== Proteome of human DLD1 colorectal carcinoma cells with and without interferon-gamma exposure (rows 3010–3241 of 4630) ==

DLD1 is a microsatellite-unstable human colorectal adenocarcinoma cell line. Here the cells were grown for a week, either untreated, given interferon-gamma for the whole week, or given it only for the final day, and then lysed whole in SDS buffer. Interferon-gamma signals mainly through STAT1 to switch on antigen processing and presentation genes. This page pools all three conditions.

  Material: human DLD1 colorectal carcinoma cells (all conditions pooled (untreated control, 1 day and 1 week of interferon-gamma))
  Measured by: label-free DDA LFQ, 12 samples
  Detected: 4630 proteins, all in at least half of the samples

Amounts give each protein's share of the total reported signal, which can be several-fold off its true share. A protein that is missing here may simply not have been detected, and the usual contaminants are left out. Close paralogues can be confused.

AFG2A (ATPase family gene 2 protein homolog A): 16 ppm; HINT3 (Adenosine 5'-monophosphoramidase HINT3): 16 ppm, seen in 11 of 12; PAK1IP1 (p21-activated protein kinase-interacting protein 1): 16 ppm; CDC42BPG (Serine/threonine-protein kinase MRCK gamma): 16 ppm; NME3 (Nucleoside diphosphate kinase 3): 16 ppm; ASPSCR1 (Tether containing UBX domain for GLUT4): 16 ppm; HSD17B7 (3-keto-steroid reductase/17-beta-hydroxysteroid dehydrogenase 7): 16 ppm; HMCES (Abasic site processing protein HMCES): 16 ppm; TTC19 (Tetratricopeptide repeat protein 19, mitochondrial): 16 ppm; NEMF (Ribosome quality control complex subunit NEMF): 16 ppm; P4HA2 (Prolyl 4-hydroxylase subunit alpha-2): 16 ppm; TK1 (Thymidine kinase, cytosolic): 16 ppm; TSEN34 (tRNA-splicing endonuclease subunit Sen34): 16 ppm; TXNDC9 (Thioredoxin domain-containing protein 9): 16 ppm; ATP6V1F (V-type proton ATPase subunit F): 16 ppm; OSBPL9 (Oxysterol-binding protein-related protein 9): 16 ppm; ELMOD2 (ELMO domain-containing protein 2): 16 ppm; GBP2 (Guanylate-binding protein 2): 16 ppm, seen in 9 of 12; CD46 (Membrane cofactor protein): 16 ppm; MRPS18A (Large ribosomal subunit protein mL66): 16 ppm; ELOA (Elongin-A): 16 ppm; RBM19 (Probable RNA-binding protein 19): 16 ppm; RAB9A (Ras-related protein Rab-9A): 16 ppm; PGM2L1 (Glucose 1,6-bisphosphate synthase): 16 ppm; SLC25A4 (ADP/ATP translocase 1): 16 ppm; RCL1 (RNA 3'-terminal phosphate cyclase-like protein): 16 ppm; ARHGAP18 (Rho GTPase-activating protein 18): 16 ppm; GLA (Alpha-galactosidase A): 16 ppm.
TMEM11 (Transmembrane protein 11, mitochondrial): 16 ppm; MCCC1 (Methylcrotonoyl-CoA carboxylase subunit alpha, mitochondrial): 16 ppm; FBXO22 (F-box only protein 22): 16 ppm; BRCC3 (Lys-63-specific deubiquitinase BRCC36): 16 ppm; DHX38 (Pre-mRNA-splicing factor ATP-dependent RNA helicase PRP16): 16 ppm; FNTA (Protein farnesyltransferase/geranylgeranyltransferase type-1 subunit alpha): 16 ppm; AP1B1 (AP-1 complex subunit beta-1): 16 ppm; YTHDC1 (YTH domain-containing protein 1): 16 ppm; PIK3C3 (Phosphatidylinositol 3-kinase catalytic subunit type 3): 16 ppm; RBBP5 (Retinoblastoma-binding protein 5): 16 ppm; SLC30A1 (Proton-coupled zinc antiporter SLC30A1): 16 ppm; PNPLA6 (Patatin-like phospholipase domain-containing protein 6): 16 ppm; LARP4 (La-related protein 4): 16 ppm; ENPP4 (Bis(5'-adenosyl)-triphosphatase ENPP4): 16 ppm; SH3BP1 (SH3 domain-binding protein 1): 16 ppm; PDCD2L (Programmed cell death protein 2-like): 16 ppm; CNOT3 (CCR4-NOT transcription complex subunit 3): 16 ppm, seen in 11 of 12; PMVK (Phosphomevalonate kinase): 16 ppm; TTC38 (Tetratricopeptide repeat protein 38): 16 ppm; TOE1 (Target of EGR1 protein 1): 16 ppm; TELO2 (Telomere length regulation protein TEL2 homolog): 16 ppm; DDX31 (ATP-dependent DNA helicase DDX31): 16 ppm; TAOK1 (Serine/threonine-protein kinase TAO1): 16 ppm, seen in 11 of 12; CUTC (Copper homeostasis protein cutC homolog): 16 ppm; GATD1 (Glutamine amidotransferase-like class 1 domain-containing protein 1): 16 ppm; CAMK2G (Calcium/calmodulin-dependent protein kinase type II subunit gamma): 16 ppm; DTD1 (D-aminoacyl-tRNA deacylase 1): 16 ppm; GOLIM4 (Golgi integral membrane protein 4): 16 ppm.
FTO (Alpha-ketoglutarate-dependent dioxygenase FTO): 16 ppm; SCAF8 (SR-related and CTD-associated factor 8): 16 ppm; HS2ST1 (Heparan sulfate 2-O-sulfotransferase 1): 16 ppm; GTF2H1 (General transcription factor IIH subunit 1): 15 ppm; COG8 (Conserved oligomeric Golgi complex subunit 8): 15 ppm; PM20D2 (Xaa-Arg dipeptidase): 15 ppm; UTP25 (U3 small nucleolar RNA-associated protein 25 homolog): 15 ppm; CCDC25 (Coiled-coil domain-containing protein 25): 15 ppm, seen in 11 of 12; FKBP9/FKBP9P1 (Peptidyl-prolyl cis-trans isomerase FKBP9): 15 ppm; MLYCD (Malonyl-CoA decarboxylase, mitochondrial): 15 ppm, seen in 9 of 12; PAXX (Protein PAXX): 15 ppm; SKIC3 (Superkiller complex protein 3): 15 ppm; HMGN2 (Non-histone chromosomal protein HMG-17): 15 ppm, seen in 11 of 12; SNX27 (Sorting nexin-27): 15 ppm; RP2 (Protein XRP2): 15 ppm; MRPS30 (Large ribosomal subunit protein mL65): 15 ppm; ABCC8 (ATP-binding cassette sub-family C member 8): 15 ppm; ANAPC7 (Anaphase-promoting complex subunit 7): 15 ppm; SLC29A1 (Equilibrative nucleoside transporter 1): 15 ppm; RPRD2 (Regulation of nuclear pre-mRNA domain-containing protein 2): 15 ppm; RPS6KA4 (Ribosomal protein S6 kinase alpha-4): 15 ppm; INPPL1 (Phosphatidylinositol 3,4,5-trisphosphate 5-phosphatase 2): 15 ppm; COPS7B (COP9 signalosome complex subunit 7b): 15 ppm; GTF3C1 (General transcription factor 3C polypeptide 1): 15 ppm; DR1 (Protein Dr1): 15 ppm; GNS (N-acetylglucosamine-6-sulfatase): 15 ppm; PPHLN1 (Periphilin-1): 15 ppm; SERF2 (Small EDRK-rich factor 2): 15 ppm, seen in 11 of 12.
RAB20 (Ras-related protein Rab-20): 15 ppm; NDUFB1 (NADH dehydrogenase [ubiquinone] 1 beta subcomplex subunit 1): 15 ppm; EXOSC8 (Exosome complex component RRP43): 15 ppm; MTIF2 (Translation initiation factor IF-2, mitochondrial): 15 ppm; EHMT1 (Histone-lysine N-methyltransferase EHMT1): 15 ppm, seen in 10 of 12; ISY1 (Pre-mRNA-splicing factor ISY1 homolog): 15 ppm; CDK12 (Cyclin-dependent kinase 12): 15 ppm; NFU1 (NFU1 iron-sulfur cluster scaffold homolog, mitochondrial): 15 ppm; MPHOSPH8 (M-phase phosphoprotein 8): 15 ppm; CASP6 (Caspase-6): 15 ppm; SLC7A1 (High affinity cationic amino acid transporter 1): 15 ppm; PFDN4 (Prefoldin subunit 4): 15 ppm, seen in 11 of 12; MRPS16 (Small ribosomal subunit protein bS16m): 15 ppm, seen in 10 of 12; METTL16 (RNA N(6)-adenosine-methyltransferase METTL16): 15 ppm; TRUB1 (Pseudouridylate synthase TRUB1): 15 ppm; ARHGAP17 (Rho GTPase-activating protein 17): 15 ppm; NRBP1 (Nuclear receptor-binding protein): 15 ppm; SMARCD1 (SWI/SNF-related matrix-associated actin-dependent regulator of chromatin subfamily D member 1): 15 ppm, seen in 9 of 12; CLIP2 (CAP-Gly domain-containing linker protein 2): 15 ppm; POLR2G (DNA-directed RNA polymerase II subunit RPB7): 15 ppm; SBF1 (Myotubularin-related protein 5): 15 ppm; PDK1 ([Pyruvate dehydrogenase (acetyl-transferring)] kinase isozyme 1, mitochondrial): 15 ppm; SCO2 (Protein SCO2 homolog, mitochondrial): 15 ppm; COA6 (Cytochrome c oxidase assembly factor 6 homolog): 15 ppm, seen in 11 of 12; CAMSAP3 (Calmodulin-regulated spectrin-associated protein 3): 15 ppm, seen in 11 of 12; GPX1 (Glutathione peroxidase 1): 15 ppm; COPS8 (COP9 signalosome complex subunit 8): 15 ppm, seen in 11 of 12; MRPL24 (Large ribosomal subunit protein uL24m): 15 ppm.
ESF1 (ESF1 homolog): 15 ppm; DDX49 (Probable ATP-dependent RNA helicase DDX49): 15 ppm; PHLDB2 (Pleckstrin homology-like domain family B member 2): 15 ppm; MFF (Mitochondrial fission factor): 15 ppm; WDR6 (tRNA (34-2'-O)-methyltransferase regulator WDR6): 15 ppm; SNX4 (Sorting nexin-4): 15 ppm; DOCK5 (Dedicator of cytokinesis protein 5): 15 ppm; MYO5C (Unconventional myosin-Vc): 15 ppm; UFSP2 (Ufm1-specific protease 2): 15 ppm; ARHGEF12 (Rho guanine nucleotide exchange factor 12): 15 ppm; TRMT2A (tRNA (uracil-5-)-methyltransferase homolog A): 15 ppm; DDX55 (ATP-dependent RNA helicase DDX55): 15 ppm; TLE1/TLE4 (Transducin-like enhancer protein 1): 15 ppm, seen in 11 of 12; DCK (Deoxycytidine kinase): 15 ppm; GINS3 (DNA replication complex GINS protein PSF3): 15 ppm; PPP1R11 (E3 ubiquitin-protein ligase PPP1R11): 15 ppm, seen in 11 of 12; PGGT1B (Geranylgeranyl transferase type-1 subunit beta): 15 ppm; MTX1 (Metaxin-1): 15 ppm; RB1 (Retinoblastoma-associated protein): 15 ppm; TRRAP (Transformation/transcription domain-associated protein): 15 ppm; IRF9 (Interferon regulatory factor 9): 15 ppm, seen in 9 of 12; RNF31 (E3 ubiquitin-protein ligase RNF31): 15 ppm; PDCL3 (Phosducin-like protein 3): 15 ppm; KIAA2013 (Uncharacterized protein KIAA2013): 15 ppm; NADSYN1 (Glutamine-dependent NAD(+) synthetase): 14 ppm; COQ9 (Ubiquinone biosynthesis protein COQ9, mitochondrial): 14 ppm; OCRL (Inositol polyphosphate 5-phosphatase OCRL): 14 ppm; ATAD2 (ATPase family AAA domain-containing protein 2): 14 ppm.
NDUFS6 (NADH dehydrogenase [ubiquinone] iron-sulfur protein 6, mitochondrial): 14 ppm; SRPK2 (SRSF protein kinase 2): 14 ppm; ACAP2 (Arf-GAP with coiled-coil, ANK repeat and PH domain-containing protein 2): 14 ppm; MRPL49 (Large ribosomal subunit protein mL49): 14 ppm; ATP6V0D1 (V-type proton ATPase subunit d 1): 14 ppm; GALK2 (N-acetylgalactosamine kinase): 14 ppm; MVK (Mevalonate kinase): 14 ppm; UTP3 (Something about silencing protein 10): 14 ppm; GSTCD (Glutathione S-transferase C-terminal domain-containing protein): 14 ppm; GTF2B (Transcription initiation factor IIB): 14 ppm; MTCH1 (Mitochondrial carrier homolog 1): 14 ppm; SLC12A7 (Solute carrier family 12 member 7): 14 ppm; UBE2G1 (Ubiquitin-conjugating enzyme E2 G1): 14 ppm; TOR1A (Torsin-1A): 14 ppm; MT2A/MT1G (Metallothionein-2): 14 ppm, seen in 11 of 12; RPE/RPEL1 (Ribulose-phosphate 3-epimerase): 14 ppm; CWF19L1 (CWF19-like protein 1): 14 ppm; YTHDF1 (YTH domain-containing family protein 1): 14 ppm; ROMO1 (Reactive oxygen species modulator 1): 14 ppm, seen in 11 of 12; CDC42BPA (Serine/threonine-protein kinase MRCK alpha): 14 ppm, seen in 10 of 12; TBCE (Tubulin-specific chaperone E): 14 ppm; IMP4 (U3 small nucleolar ribonucleoprotein protein IMP4): 14 ppm; NDUFA10 (NADH dehydrogenase [ubiquinone] 1 alpha subcomplex subunit 10, mitochondrial): 14 ppm; CDC16 (Cell division cycle protein 16 homolog): 14 ppm; PERP (p53 apoptosis effector related to PMP-22): 14 ppm, seen in 11 of 12; ARL8A (ADP-ribosylation factor-like protein 8A): 14 ppm; DNAJC19 (Mitochondrial import inner membrane translocase subunit TIM14): 14 ppm; PNPLA2 (Patatin-like phospholipase domain-containing protein 2): 14 ppm.
CAP2 (Adenylyl cyclase-associated protein 2): 14 ppm; CRYL1 (Lambda-crystallin homolog): 14 ppm; SKIC2 (Superkiller complex protein 2): 14 ppm; TCAF1 (TRPM8 channel-associated factor 1): 14 ppm; PI4K2A (Phosphatidylinositol 4-kinase type 2-alpha): 14 ppm, seen in 11 of 12; KRAS (GTPase KRas): 14 ppm, seen in 10 of 12; SH3PXD2B (SH3 and PX domain-containing protein 2B): 14 ppm; UGT8 (2-hydroxyacylsphingosine 1-beta-galactosyltransferase): 14 ppm; RSRC2 (Arginine/serine-rich coiled-coil protein 2): 14 ppm; SMAP1 (Stromal membrane-associated protein 1): 14 ppm; LAMTOR5 (Ragulator complex protein LAMTOR5): 14 ppm, seen in 11 of 12; GRK2 (Beta-adrenergic receptor kinase 1): 14 ppm; MPG (DNA-3-methyladenine glycosylase): 14 ppm; NPNT (Nephronectin): 14 ppm; C8orf33 (UPF0488 protein C8orf33): 14 ppm; TRAPPC1 (Trafficking protein particle complex subunit 1): 14 ppm; DNAAF10 (Dynein axonemal assembly factor 10): 14 ppm; GNPDA2 (Glucosamine-6-phosphate deaminase 2): 14 ppm; HEATR3 (HEAT repeat-containing protein 3): 14 ppm; FLNC (Filamin-C): 14 ppm, seen in 9 of 12; SENP3 (Sentrin-specific protease 3): 14 ppm; NAXD (ATP-dependent (S)-NAD(P)H-hydrate dehydratase): 14 ppm; FAHD1 (Oxaloacetate tautomerase FAHD1, mitochondrial): 14 ppm; MED17 (Mediator of RNA polymerase II transcription subunit 17): 14 ppm; MEAK7 (MTOR-associated protein MEAK7): 14 ppm; CNOT2 (CCR4-NOT transcription complex subunit 2): 14 ppm, seen in 11 of 12; MROH1 (Maestro heat-like repeat-containing protein family member 1): 14 ppm; IRGQ (Immunity-related GTPase family Q protein): 14 ppm.
RPF1 (Ribosome production factor 1): 14 ppm; SLC44A1 (Choline transporter-like protein 1): 14 ppm; NR2F2/NR2F1 (COUP transcription factor 2): 14 ppm; ARIH1 (E3 ubiquitin-protein ligase ARIH1): 14 ppm; NPTN (Neuroplastin): 14 ppm, seen in 11 of 12; EDC3 (Enhancer of mRNA-decapping protein 3): 14 ppm; NFIC (Nuclear factor 1 C-type): 14 ppm; SYNJ2BP (Synaptojanin-2-binding protein): 14 ppm, seen in 11 of 12; RAP1A (Ras-related protein Rap-1A): 14 ppm, seen in 11 of 12; TFB1M (Dimethyladenosine transferase 1, mitochondrial): 14 ppm; STBD1 (Starch-binding domain-containing protein 1): 14 ppm; PTPN2 (Tyrosine-protein phosphatase non-receptor type 2): 14 ppm; YIPF3 (Protein YIPF3): 14 ppm; TP53I3 (Quinone oxidoreductase PIG3): 13 ppm; NDUFS7 (NADH dehydrogenase [ubiquinone] iron-sulfur protein 7, mitochondrial): 13 ppm, seen in 11 of 12; SMARCA2 (SWI/SNF-related matrix-associated actin-dependent regulator of chromatin subfamily A member 2): 13 ppm; EMC4 (ER membrane protein complex subunit 4): 13 ppm; SRFBP1 (Serum response factor-binding protein 1): 13 ppm; CKS1B (Cyclin-dependent kinases regulatory subunit 1): 13 ppm; RIOK3 (Serine/threonine-protein kinase RIO3): 13 ppm; HECTD3 (E3 ubiquitin-protein ligase HECTD3): 13 ppm; SLAIN2 (SLAIN motif-containing protein 2): 13 ppm; TANC1 (Protein TANC1): 13 ppm, seen in 9 of 12; OTUD6B (Deubiquitinase OTUD6B): 13 ppm; FOCAD (Focadhesin): 13 ppm; VKORC1L1 (Vitamin K epoxide reductase complex subunit 1-like protein 1): 13 ppm; SSH3 (Protein phosphatase Slingshot homolog 3): 13 ppm; ARIH2 (E3 ubiquitin-protein ligase ARIH2): 13 ppm.
WASL (Actin nucleation-promoting factor WASL): 13 ppm; CELF2 (CUGBP Elav-like family member 2): 13 ppm; SMAD2 (Mothers against decapentaplegic homolog 2): 13 ppm; SERPINB5 (Serpin B5): 13 ppm; STXBP1 (Syntaxin-binding protein 1): 13 ppm; RNGTT (mRNA-capping enzyme): 13 ppm; WBP2 (WW domain-binding protein 2): 13 ppm; COIL (Coilin): 13 ppm.